**cyp-35a3 (CYtochrome P450 family) in Caenorhabditis elegans**

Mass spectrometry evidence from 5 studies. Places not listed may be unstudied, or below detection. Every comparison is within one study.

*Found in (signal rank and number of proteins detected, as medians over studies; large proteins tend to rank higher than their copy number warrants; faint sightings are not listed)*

• young adult — no. 870 of 4900 (1 study)
• intestine — no. 980 of 2100 (1 study)
• whole animal — no. 2700 of 6000 (1 study)
• whole body — no. 2600 of 5200 (2 studies, 2400 to 2700)

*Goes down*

• ufd-3 mutant vs wild type [whole Caenorhabditis elegans worms]: 3.3x (n=3)